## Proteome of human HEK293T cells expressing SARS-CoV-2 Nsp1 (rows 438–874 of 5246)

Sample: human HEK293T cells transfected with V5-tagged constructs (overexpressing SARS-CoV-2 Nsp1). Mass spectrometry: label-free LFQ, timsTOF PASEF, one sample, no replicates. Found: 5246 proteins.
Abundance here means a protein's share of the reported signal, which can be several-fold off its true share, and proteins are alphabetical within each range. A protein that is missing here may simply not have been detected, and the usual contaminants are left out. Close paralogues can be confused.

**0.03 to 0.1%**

| gene | protein name |
| --- | --- |
| AARS1 | Alanine--tRNA ligase, cytoplasmic |
| ABCF2 | ATP-binding cassette sub-family F member 2 |
| ACAD9 | Complex I assembly factor ACAD9, mitochondrial |
| ACO2 | Aconitate hydratase, mitochondrial |
| ADAR | Double-stranded RNA-specific adenosine deaminase |
| ADK | Adenosine kinase |
| ADSL | Adenylosuccinate lyase |
| AGPS | Alkyldihydroxyacetonephosphate synthase, peroxisomal |
| AIMP2 | Aminoacyl tRNA synthase complex-interacting multifunctional protein 2 |
| AK1 | Adenylate kinase isoenzyme 1 |
| AKR1A1 | Aldo-keto reductase family 1 member A1 |
| AKR1B1 | Aldo-keto reductase family 1 member B1 |
| ALDH1B1 | Aldehyde dehydrogenase X, mitochondrial |
| AMOT | Angiomotin |
| ANKFY1 | Rabankyrin-5 |
| ANP32B | Acidic leucine-rich nuclear phosphoprotein 32 family member B |
| AP2B1 | AP-2 complex subunit beta |
| AP3D1 | AP-3 complex subunit delta-1 |
| APRT | Adenine phosphoribosyltransferase |
| ARPC2 | Actin-related protein 2/3 complex subunit 2 |
| ATOX1 | Copper transport protein ATOX1 |
| ATP5F1C | ATP synthase F(1) complex subunit gamma, mitochondrial |
| ATP5PB | ATP synthase peripheral stalk subunit b, mitochondrial |
| ATP5PD | ATP synthase peripheral stalk subunit d, mitochondrial |
| ATP5PF | ATP synthase peripheral stalk subunit F6, mitochondrial |
| AURKB | Aurora kinase B |
| BCAS2 | Pre-mRNA-splicing factor SPF27 |
| BOLA2 | BolA-like protein 2 |
| BPNT1 | 3'(2'),5'-bisphosphate nucleotidase 1 |
| BUB3 | Mitotic checkpoint protein BUB3 |
| CA2 | Carbonic anhydrase 2 |
| CAB39 | Calcium-binding protein 39 |
| CALU | Calumenin |
| CARS1 | Cysteine--tRNA ligase, cytoplasmic |
| CBS | Cystathionine beta-synthase |
| CCDC47 | PAT complex subunit CCDC47 |
| CDC37 | Hsp90 co-chaperone Cdc37 |
| CDC5L | Cell division cycle 5-like protein |
| CENPV | Centromere protein V |
| CISD1 | CDGSH iron-sulfur domain-containing protein 1 |
| CKMT1A | Creatine kinase U-type, mitochondrial |
| CNDP2 | Cytosolic non-specific dipeptidase |
| CNPY2 | Protein canopy homolog 2 |
| COPS4 | COP9 signalosome complex subunit 4 |
| COPS5 | COP9 signalosome complex subunit 5 |
| COX6B1 | Cytochrome c oxidase subunit 6B1 |
| CSNK2A1/CSNK2A3 | Casein kinase II subunit alpha |
| CSNK2B | Casein kinase II subunit beta |
| CSTB | Cystatin-B |
| DAP3 | Small ribosomal subunit protein mS29 |
| DARS1 | Aspartate--tRNA ligase, cytoplasmic |
| DCTN2 | Dynactin subunit 2 |
| DCTPP1 | dCTP pyrophosphatase 1 |
| DDT/DDTL | D-dopachrome decarboxylase |
| DDX18 | ATP-dependent RNA helicase DDX18 |
| DDX39A | ATP-dependent RNA helicase DDX39A |
| DDX6 | Probable ATP-dependent RNA helicase DDX6 |
| DFFA | DNA fragmentation factor subunit alpha |
| DHRS7 | Dehydrogenase/reductase SDR family member 7 |
| DIS3 | Exosome complex exonuclease RRP44 |
| DKC1 | H/ACA ribonucleoprotein complex subunit DKC1 |
| DNAJC8 | DnaJ homolog subfamily C member 8 |
| DPY30 | Protein dpy-30 homolog |
| DSTN | Destrin |
| DTYMK | Thymidylate kinase |
| DYNLT1 | Dynein light chain Tctex-type 1 |
| ECHS1 | Enoyl-CoA hydratase, mitochondrial |
| ECI2 | Enoyl-CoA delta isomerase 2 |
| EDC4 | Enhancer of mRNA-decapping protein 4 |
| EIF3B | Eukaryotic translation initiation factor 3 subunit B |
| EIF3J | Eukaryotic translation initiation factor 3 subunit J |
| EIF3L | Eukaryotic translation initiation factor 3 subunit L |
| EIF5 | Eukaryotic translation initiation factor 5 |
| EIF5B | Eukaryotic translation initiation factor 5B |
| ELOC | Elongin-C |
| ELOVL5 | Very long chain fatty acid elongase 5 |
| EMD | Emerin |
| ENAH | Protein enabled homolog |
| EPB41L2 | Band 4.1-like protein 2 |
| ERH | Enhancer of rudimentary homolog |
| ERLIN2 | Erlin-2 |
| ERP44 | Endoplasmic reticulum resident protein 44 |
| FABP5 | Fatty acid-binding protein 5 |
| FARSB | Phenylalanine--tRNA ligase beta subunit |
| FH | Fumarate hydratase, mitochondrial |
| FHL1 | Four and a half LIM domains protein 1 |
| FIP1L1 | Pre-mRNA 3'-end-processing factor FIP1 |
| FLNB | Filamin-B |
| FTSJ3 | pre-rRNA 2'-O-ribose RNA methyltransferase FTSJ3 |
| FUBP3 | Far upstream element-binding protein 3 |
| FUS | RNA-binding protein FUS |
| GARS1 | Glycine--tRNA ligase |
| GATD3 | Glutamine amidotransferase-like class 1 domain-containing protein 3, mitochondrial |
| GCLM | Glutamate--cysteine ligase regulatory subunit |
| GGH | Gamma-glutamyl hydrolase |
| GLRX3 | Glutaredoxin-3 |
| GMPS | GMP synthase [glutamine-hydrolyzing] |
| GNAI2 | Guanine nucleotide-binding protein G(i) subunit alpha-2 |
| GNAS | Guanine nucleotide-binding protein G(s) subunit alpha |
| GNB2 | Guanine nucleotide-binding protein G(I)/G(S)/G(T) subunit beta-2 |
| GRHPR | Glyoxylate reductase/hydroxypyruvate reductase |
| GSR | Glutathione reductase, mitochondrial |
| HACD3 | Very-long-chain (3R)-3-hydroxyacyl-CoA dehydratase 3 |
| HADHA | Trifunctional enzyme subunit alpha, mitochondrial |
| HCFC1 | Host cell factor 1 |
| HDAC1 | Histone deacetylase 1 |
| HDGF | Hepatoma-derived growth factor |
| HEXB | Beta-hexosaminidase subunit beta |
| HINT2 | Adenosine 5'-monophosphoramidase HINT2 |
| HLCS | Biotin--protein ligase |
| HMBS | Porphobilinogen deaminase |
| HNRNPDL | Heterogeneous nuclear ribonucleoprotein D-like |
| HNRNPH3 | Heterogeneous nuclear ribonucleoprotein H3 |
| HSDL2 | Hydroxysteroid dehydrogenase-like protein 2 |
| HYOU1 | Hypoxia up-regulated protein 1 |
| IARS1 | Isoleucine--tRNA ligase, cytoplasmic |
| IARS2 | Isoleucine--tRNA ligase, mitochondrial |
| IDH1 | Isocitrate dehydrogenase [NADP] cytoplasmic |
| IDH3A | Isocitrate dehydrogenase [NAD] subunit alpha, mitochondrial |
| KARS1 | Lysine--tRNA ligase |
| KPNA4 | Importin subunit alpha-3 |
| KTN1 | Kinectin |
| LAP3 | Cytosol aminopeptidase |
| LARS1 | Leucine--tRNA ligase, cytoplasmic |
| LMNA | Prelamin-A/C |
| LMNB2 | Lamin-B2 |
| LSM8 | U6 snRNA-associated Sm-like protein LSm8 |
| LUC7L3 | Luc7-like protein 3 |
| M0QYT0 | RRM domain-containing protein |
| MACROH2A2 | Core histone macro-H2A.2 |
| MAP4 | Microtubule-associated protein 4 |
| MAPRE2 | Microtubule-associated protein RP/EB family member 2 |
| MARCKS | Myristoylated alanine-rich C-kinase substrate |
| MAT2A | S-adenosylmethionine synthase isoform type-2 |
| MCM3 | DNA replication licensing factor MCM3 |
| MCM4 | DNA replication licensing factor MCM4 |
| MCM6 | DNA replication licensing factor MCM6 |
| MCM7 | DNA replication licensing factor MCM7 |
| MCTS1/MCTS2 | Malignant T-cell-amplified sequence 1 |
| MDH1 | Malate dehydrogenase, cytoplasmic |
| MMAB | Corrinoid adenosyltransferase MMAB |
| MPST | 3-mercaptopyruvate sulfurtransferase |
| MRPL12 | Large ribosomal subunit protein bL12m |
| MSI1 | RNA-binding protein Musashi homolog 1 |
| MSN | Moesin |
| MTAP | S-methyl-5'-thioadenosine phosphorylase |
| MTCH2 | Mitochondrial carrier homolog 2 |
| MTIF3 | Translation initiation factor IF-3, mitochondrial |
| MTX2 | Metaxin-2 |
| MYH10 | Myosin-10 |
| MYL12B/MYL12A/MYL9 | Myosin regulatory light chain 12B |
| NAA10 | N-alpha-acetyltransferase 10 |
| NACA | Nascent polypeptide-associated complex subunit alpha, muscle-specific form |
| NAPA | Alpha-soluble NSF attachment protein |
| NCDN | Neurochondrin |
| NDUFA13 | NADH dehydrogenase [ubiquinone] 1 alpha subcomplex subunit 13 |
| NDUFA5 | NADH dehydrogenase [ubiquinone] 1 alpha subcomplex subunit 5 |
| NDUFA8 | NADH dehydrogenase [ubiquinone] 1 alpha subcomplex subunit 8 |
| NDUFA9 | NADH dehydrogenase [ubiquinone] 1 alpha subcomplex subunit 9, mitochondrial |
| NDUFS2 | NADH dehydrogenase [ubiquinone] iron-sulfur protein 2, mitochondrial |
| NEFM | Neurofilament medium polypeptide |
| NIP7 | 60S ribosome subunit biogenesis protein NIP7 homolog |
| NKRF | NF-kappa-B-repressing factor |
| NMT1 | Glycylpeptide N-tetradecanoyltransferase 1 |
| NOMO2/NOMO3 | BOS complex subunit NOMO2 |
| NOP56 | Nucleolar protein 56 |
| NPEPPS | Puromycin-sensitive aminopeptidase |
| NPLOC4 | Nuclear protein localization protein 4 homolog |
| NPM3 | Nucleoplasmin-3 |
| NSUN2 | RNA cytosine C(5)-methyltransferase NSUN2 |
| NSUN3 | tRNA (cytosine(34)-C(5))-methyltransferase, mitochondrial |
| NUDT21 | Cleavage and polyadenylation specificity factor subunit 5 |
| NUDT5 | ADP-sugar pyrophosphatase |
| NUP93 | Nuclear pore complex protein Nup93 |
| PABPC4 | Polyadenylate-binding protein 4 |
| PAFAH1B2 | Platelet-activating factor acetylhydrolase IB subunit alpha2 |
| PDHB | Pyruvate dehydrogenase E1 component subunit beta, mitochondrial |
| PEBP1 | Phosphatidylethanolamine-binding protein 1 |
| PGM1 | Phosphoglucomutase-1 |
| PGRMC1 | Membrane-associated progesterone receptor component 1 |
| PHPT1 | 14 kDa phosphohistidine phosphatase |
| PIN1 | Peptidyl-prolyl cis-trans isomerase NIMA-interacting 1 |
| PLS1 | Plastin-1 |
| PPP1R14B | Protein phosphatase 1 regulatory subunit 14B |
| PPP2CA/PPP2CB | Serine/threonine-protein phosphatase 2A catalytic subunit alpha isoform |
| PRMT1 | Protein arginine N-methyltransferase 1 |
| PRMT5 | Protein arginine N-methyltransferase 5 |
| PRPF40A | Pre-mRNA-processing factor 40 homolog A |
| PSAT1 | Phosphoserine aminotransferase |
| PSIP1 | PC4 and SFRS1-interacting protein |
| PSMA1 | Proteasome subunit alpha type-1 |
| PSMA6 | Proteasome subunit alpha type-6 |
| PSMB7 | Proteasome subunit beta type-7 |
| PSMC2 | 26S proteasome regulatory subunit 7 |
| PSMD13 | 26S proteasome non-ATPase regulatory subunit 13 |
| PSMD14 | 26S proteasome non-ATPase regulatory subunit 14 |
| PSMD4 | 26S proteasome non-ATPase regulatory subunit 4 |
| PUF60 | Poly(U)-binding-splicing factor PUF60 |
| PYCR1 | Pyrroline-5-carboxylate reductase 1, mitochondrial |
| PYCR2 | Pyrroline-5-carboxylate reductase 2 |
| PYGL | Glycogen phosphorylase, liver form |
| RAP1GDS1 | Rap1 GTPase-GDP dissociation stimulator 1 |
| RARS1 | Arginine--tRNA ligase, cytoplasmic |
| RAVER1 | Ribonucleoprotein PTB-binding 1 |
| RBM17 | Splicing factor 45 |
| RBM25 | RNA-binding protein 25 |
| RBM4 | RNA-binding protein 4 |
| RBM8A | RNA-binding protein 8A |
| RPL13A/RPL13AP3 | Large ribosomal subunit protein uL13 |
| RPL14 | Large ribosomal subunit protein eL14 |
| RPL19 | Large ribosomal subunit protein eL19 |
| RPL21 | Large ribosomal subunit protein eL21 |
| RPL23 | Large ribosomal subunit protein uL14 |
| RPL26 | Large ribosomal subunit protein uL24 |
| RPL37A | Large ribosomal subunit protein eL43 |
| RPS10/RPS10P5 | Small ribosomal subunit protein eS10 |
| RPS11 | Small ribosomal subunit protein uS17 |
| RPS15 | Small ribosomal subunit protein uS19 |
| RPS23 | Small ribosomal subunit protein uS12 |
| RPS26/RPS26P11 | Small ribosomal subunit protein eS26 |
| RPS6 | Small ribosomal subunit protein eS6 |
| RPSA | Small ribosomal subunit protein uS2 |
| RTRAF | RNA transcription, translation and transport factor protein |
| RUVBL1 | RuvB-like 1 |
| SARNP | SAP domain-containing ribonucleoprotein |
| SBDS | Ribosome maturation protein SBDS |
| SCAF8 | SR-related and CTD-associated factor 8 |
| SCCPDH | Saccharopine dehydrogenase-like oxidoreductase |
| SDHA | Succinate dehydrogenase [ubiquinone] flavoprotein subunit, mitochondrial |
| SEC13 | Protein SEC13 homolog |
| SEC23IP | SEC23-interacting protein |
| SEC61A1 | Protein transport protein Sec61 subunit alpha isoform 1 |
| SEH1L | Nucleoporin SEH1 |
| SEPTIN2 | Septin-2 |
| SEPTIN7 | Septin-7 |
| SERPINH1 | Serpin H1 |
| SF3A3 | Splicing factor 3A subunit 3 |
| SF3B2 | Splicing factor 3B subunit 2 |
| SF3B3 | Splicing factor 3B subunit 3 |
| SGTA | Small glutamine-rich tetratricopeptide repeat-containing protein alpha |
| SLC25A1 | Tricarboxylate transport protein, mitochondrial |
| SLC25A11 | Mitochondrial 2-oxoglutarate/malate carrier protein |
| SLC3A2 | Amino acid transporter heavy chain SLC3A2 |
| SMARCC1 | SWI/SNF complex subunit SMARCC1 |
| SMC2 | Structural maintenance of chromosomes protein 2 |
| SMC3 | Structural maintenance of chromosomes protein 3 |
| SNRPB/SNRPN | Small nuclear ribonucleoprotein-associated proteins B and B' |
| SNRPC | U1 small nuclear ribonucleoprotein C |
| SNU13 | NHP2-like protein 1 |
| SNW1 | SNW domain-containing protein 1 |
| SOD2 | Superoxide dismutase [Mn], mitochondrial |
| SPTBN1 | Spectrin beta chain, non-erythrocytic 1 |
| SRP54 | Signal recognition particle subunit SRP54 |
| SRSF2 | Serine/arginine-rich splicing factor 2 |
| SSB | Lupus La protein |
| STMN1 | Stathmin |
| TAF15 | TATA-binding protein-associated factor 2N |
| TBCA | Tubulin-specific chaperone A |
| TCERG1 | Transcription elongation regulator 1 |
| TCOF1 | Treacle protein |
| TIPRL | TIP41-like protein |
| TLN1 | Talin-1 |
| TMEM205 | Transmembrane protein 205 |
| TMPO | Lamina-associated polypeptide 2, isoform alpha |
| TMX1 | Thioredoxin-related transmembrane protein 1 |
| TOMM7 | Mitochondrial import receptor subunit TOM7 homolog |
| TOMM70 | Mitochondrial import receptor subunit TOM70 |
| TOP1 | DNA topoisomerase 1 |
| TOP2A | DNA topoisomerase 2-alpha |
| TPP2 | Tripeptidyl-peptidase 2 |
| TRAP1 | Heat shock protein 75 kDa, mitochondrial |
| TRIM28 | Transcription intermediary factor 1-beta |
| TSNAX | Translin-associated protein X |
| TTLL12 | Tubulin--tyrosine ligase-like protein 12 |
| U2AF1 | Splicing factor U2AF 35 kDa subunit |
| UBA5 | Ubiquitin-like modifier-activating enzyme 5 |
| UBAP2 | Ubiquitin-associated protein 2 |
| UBE2I | SUMO-conjugating enzyme UBC9 |
| UCHL3 | Ubiquitin carboxyl-terminal hydrolase isozyme L3 |
| UQCRC2 | Cytochrome b-c1 complex subunit 2, mitochondrial |
| USO1 | General vesicular transport factor p115 |
| VARS1 | Valine--tRNA ligase |
| VDAC1 | Non-selective voltage-gated ion channel VDAC1 |
| VDAC2 | Non-selective voltage-gated ion channel VDAC2 |
| VPS35 | Vacuolar protein sorting-associated protein 35 |
| WARS1 | Tryptophan--tRNA ligase, cytoplasmic |
| WDR12 | Ribosome biogenesis protein WDR12 |
| ZC3H4 | Zinc finger CCCH domain-containing protein 4 |

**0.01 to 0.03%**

| gene | protein |
| --- | --- |
| ABCC1 | Multidrug resistance-associated protein 1 |
| ABCD3 | ATP-binding cassette sub-family D member 3 |
| ABCE1 | ATP-binding cassette sub-family E member 1 |
| ACAA1 | 3-ketoacyl-CoA thiolase, peroxisomal |
| ACTR1A | Alpha-centractin |
| ADSS2 | Adenylosuccinate synthetase isozyme 2 |
| AFDN | Afadin |
| AP1M1 | AP-1 complex subunit mu-1 |
| AP2M1 | AP-2 complex subunit mu |
| ARF1/ARF3 | ADP-ribosylation factor 1 |
| ARHGDIA | Rho GDP-dissociation inhibitor 1 |
| ATP6V1A | V-type proton ATPase catalytic subunit A |
| BCAP31 | B-cell receptor-associated protein 31 |
| BUB1B | Mitotic checkpoint serine/threonine-protein kinase BUB1 beta |
| CACYBP | Calcyclin-binding protein |
| CBR1 | Carbonyl reductase [NADPH] 1 |
| CCAR1 | Cell division cycle and apoptosis regulator protein 1 |
| CCAR2 | Cell cycle and apoptosis regulator protein 2 |
| CFL2 | Cofilin-2 |
| CHD4 | Chromodomain-helicase-DNA-binding protein 4 |
| CHERP | Calcium homeostasis endoplasmic reticulum protein |
| CLASP1 | CLIP-associating protein 1 |
| CLIC1 | Chloride intracellular channel protein 1 |
| CLIC4 | Chloride intracellular channel protein 4 |
| CPNE3 | Copine-3 |
| CPSF1 | Cleavage and polyadenylation specificity factor subunit 1 |
| CPSF7 | Cleavage and polyadenylation specificity factor subunit 7 |
| CRYZ | Quinone oxidoreductase |
| CSDE1 | Cold shock domain-containing protein E1 |
| CTTN | Src substrate cortactin |
| DDX47 | Probable ATP-dependent RNA helicase DDX47 |
| DLAT | Dihydrolipoyllysine-residue acetyltransferase component of pyruvate dehydrogenase complex, mitochondrial |
| DMD | Dystrophin |
| DNAJC7 | DnaJ homolog subfamily C member 7 |
| DNM1L | Dynamin-1-like protein |
| DPP3 | Dipeptidyl peptidase 3 |
| EBP | 3-beta-hydroxysteroid-Delta(8),Delta(7)-isomerase |
| ECI1 | Enoyl-CoA delta isomerase 1, mitochondrial |
| EIF3G | Eukaryotic translation initiation factor 3 subunit G |
| ELAC2 | Zinc phosphodiesterase ELAC protein 2 |
| ENSA | Alpha-endosulfine |
| EWSR1 | RNA-binding protein EWS |
| FAM50A | Protein FAM50A |
| FKBP10 | Peptidyl-prolyl cis-trans isomerase FKBP10 |
| FXN | Frataxin, mitochondrial |
| GIGYF2 | GRB10-interacting GYF protein 2 |
| GTPBP3 | 5-taurinomethyluridine-[tRNA] synthase subunit GTPB3, mitochondrial |
| HARS1 | Histidine--tRNA ligase, cytoplasmic |
| HDHD5 | Haloacid dehalogenase-like hydrolase domain-containing 5 |
| HIBCH | 3-hydroxyisobutyryl-CoA hydrolase, mitochondrial |
| HK1 | Hexokinase-1 |
| HNRNPAB | Heterogeneous nuclear ribonucleoprotein A/B |
| IDH3B | Isocitrate dehydrogenase [NAD] subunit beta, mitochondrial |
| IDI1 | Isopentenyl-diphosphate Delta-isomerase 1 |
| IPO9 | Importin-9 |
| KPNA3 | Importin subunit alpha-4 |
| LARP1 | La-related protein 1 |
| LCP1 | Plastin-2 |
| LRRC47 | Leucine-rich repeat-containing protein 47 |
| MACF1 | Microtubule actin crosslinking factor 1 |
| MAZ | Myc-associated zinc finger protein |
| MBD3 | Methyl-CpG-binding domain protein 3 |
| MDN1 | Midasin |
| MMS19 | MMS19 nucleotide excision repair protein homolog |
| MOGS | Mannosyl-oligosaccharide glucosidase |
| MRPL14 | Large ribosomal subunit protein uL14m |
| MRPL44 | Large ribosomal subunit protein mL44 |
| MRPL47 | Large ribosomal subunit protein uL29m |
| MRPS27 | Small ribosomal subunit protein mS27 |
| MRTO4 | mRNA turnover protein 4 homolog |
| MTA1 | Metastasis-associated protein MTA1 |
| MTHFD2 | Bifunctional methylenetetrahydrofolate dehydrogenase/cyclohydrolase, mitochondrial |
| MYBBP1A | Myb-binding protein 1A |
| NAMPT | Nicotinamide phosphoribosyltransferase |
| NANS | N-acetylneuraminate-9-phosphate synthase |
| NCAPD2 | Condensin complex subunit 1 |
| NDRG1 | Protein NDRG1 |
| NDUFAB1 | Acyl carrier protein |
| NDUFAF4 | NADH dehydrogenase [ubiquinone] 1 alpha subcomplex assembly factor 4 |
| NDUFS6 | NADH dehydrogenase [ubiquinone] iron-sulfur protein 6, mitochondrial |
| NOC3L | Nucleolar complex protein 3 homolog |
| NOP2 | 28S rRNA (cytosine(4447)-C(5))-methyltransferase |
| NSDHL | Sterol-4-alpha-carboxylate 3-dehydrogenase, decarboxylating |
| NSF | Vesicle-fusing ATPase |
| NT5DC1 | 5'-nucleotidase domain-containing protein 1 |
| NUP43 | Nucleoporin Nup43 |
| NUP50 | Nuclear pore complex protein Nup50 |
| NUP54 | Nucleoporin p54 |
| OCIAD1 | OCIA domain-containing protein 1 |
| OGDH | 2-oxoglutarate dehydrogenase complex component E1 |
| OTUB1 | Ubiquitin thioesterase OTUB1 |
| PDCD11 | Protein RRP5 homolog |
| PDXK | Pyridoxal kinase |
| PGAM5 | Serine/threonine-protein phosphatase PGAM5, mitochondrial |
| PIGS | GPI-anchor transamidase component PIGS |
| PIP4K2C | Phosphatidylinositol 5-phosphate 4-kinase type-2 gamma |
| PLIN3 | Perilipin-3 |
| PLRG1 | Pleiotropic regulator 1 |
| POGLUT3 | Protein O-glucosyltransferase 3 |
| PPA2 | Inorganic pyrophosphatase 2, mitochondrial |
| PPAT | Amidophosphoribosyltransferase |
| PPM1G | Protein phosphatase 1G |
| PPP1CB | Serine/threonine-protein phosphatase PP1-beta catalytic subunit |
| PRKRA | Interferon-inducible double-stranded RNA-dependent protein kinase activator A |
| PRPF3 | U4/U6 small nuclear ribonucleoprotein Prp3 |
| PRPSAP2 | Phosphoribosyl pyrophosphate synthase-associated protein 2 |
| PSMD1 | 26S proteasome non-ATPase regulatory subunit 1 |
| PSMD11 | 26S proteasome non-ATPase regulatory subunit 11 |
| PSMD3 | 26S proteasome non-ATPase regulatory subunit 3 |
| PSMF1 | Proteasome inhibitor PI31 subunit |
| PUM3 | Pumilio homolog 3 |
| RAB14 | Ras-related protein Rab-14 |
| RAB21 | Ras-related protein Rab-21 |
| RAB8A | Ras-related protein Rab-8A |
| RAB9A | Ras-related protein Rab-9A |
| RABGGTB | Geranylgeranyl transferase type-2 subunit beta |
| RELCH | RAB11-binding protein RELCH |
| RFC5 | Replication factor C subunit 5 |
| RNPEP | Aminopeptidase B |
| RPA3 | Replication protein A 14 kDa subunit |
| RPE | Ribulose-phosphate 3-epimerase |
| RPF2 | Ribosome production factor 2 homolog |
| RPL30 | Large ribosomal subunit protein eL30 |
| RPRD1B | Regulation of nuclear pre-mRNA domain-containing protein 1B |
| RPS24 | Small ribosomal subunit protein eS24 |
| SEC11A | Signal peptidase complex catalytic subunit SEC11A |
| SEC23A | Protein transport protein Sec23A |
| SF3A2 | Splicing factor 3A subunit 2 |
| SHMT2 | Serine hydroxymethyltransferase, mitochondrial |
| SKP1 | S-phase kinase-associated protein 1 |
| SNRPE | Small nuclear ribonucleoprotein E |
| SNX2 | Sorting nexin-2 |
| SPTBN2 | Spectrin beta chain, non-erythrocytic 2 |
| SRSF10 | Serine/arginine-rich splicing factor 10 |
| SRSF4 | Serine/arginine-rich splicing factor 4 |
| SUCLG1 | Succinate--CoA ligase [ADP/GDP-forming] subunit alpha, mitochondrial |
| SUPT16H | FACT complex subunit SPT16 |
| SURF4 | Surfeit locus protein 4 |
| TACO1 | Translational activator of cytochrome c oxidase 1 |
| TARDBP | TAR DNA-binding protein 43 |
| TECR | Very-long-chain enoyl-CoA reductase |
| TOMM22 | Mitochondrial import receptor subunit TOM22 homolog |
| TPR | Nucleoprotein TPR |
| TRMT10C | tRNA methyltransferase 10 homolog C |
| UBA2 | SUMO-activating enzyme subunit 2 |
| UBTF | Nucleolar transcription factor 1 |
| UQCRFS1 | Cytochrome b-c1 complex subunit Rieske, mitochondrial |
| UTP14A | U3 small nucleolar RNA-associated protein 14 homolog A |
| XPOT | Exportin-T |